DTNA, Dystrobrevin, Bos taurus [E1BMA8]

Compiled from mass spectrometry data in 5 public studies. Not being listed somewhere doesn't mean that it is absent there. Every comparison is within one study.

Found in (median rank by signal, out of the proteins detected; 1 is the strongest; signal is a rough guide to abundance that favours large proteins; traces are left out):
• arcuate nucleus: #980 of 4300 (1 study)
• skeletal muscle: #540 of 940 (1 study)
• anterior pituitary: #1500 of 3800 (1 study)
• testis: #2700 of 4400 (1 study)

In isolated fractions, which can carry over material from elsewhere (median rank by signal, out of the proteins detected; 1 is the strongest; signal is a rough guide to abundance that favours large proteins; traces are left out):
• heart, mitochondria: #690 of 3500 (1 study)